Title: Gallus gallus ZFX (Uncharacterized protein) [F1NQX8]

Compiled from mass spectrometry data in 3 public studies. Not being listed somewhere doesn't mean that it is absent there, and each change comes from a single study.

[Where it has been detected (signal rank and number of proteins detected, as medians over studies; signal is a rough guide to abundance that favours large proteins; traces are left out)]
- bursa of Fabricius (Gallus gallus with Reticuloendotheliosis virus): rank 2800 of 5600 (1 study)
- chondrogenic micromass culture: rank 3100 of 5900 (1 study)
- DT40 cells: rank 3800 of 6100 (1 study)

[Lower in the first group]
- day 15 vs day 1 of chondrogenic culture — chondrogenic micromass cultures from chicken embryonic limb bud chondroprogenitor cells — 2.4-fold (n=3)